== GPX8, Glutathione peroxidase in Gallus gallus [R4GGB2] ==

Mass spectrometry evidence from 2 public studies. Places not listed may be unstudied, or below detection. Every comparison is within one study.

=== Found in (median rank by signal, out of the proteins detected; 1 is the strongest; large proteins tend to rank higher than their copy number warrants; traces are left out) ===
chondrogenic micromass culture [rank 3900 of 5900 (1 study)]

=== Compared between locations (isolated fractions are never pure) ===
migrasomes (collagen) vs cell body — Gallus gallus embryo cells — 5-fold higher (n=3)
migrasomes (trypsin) vs cell body — Gallus gallus embryo cells — 3.5-fold higher (n=2)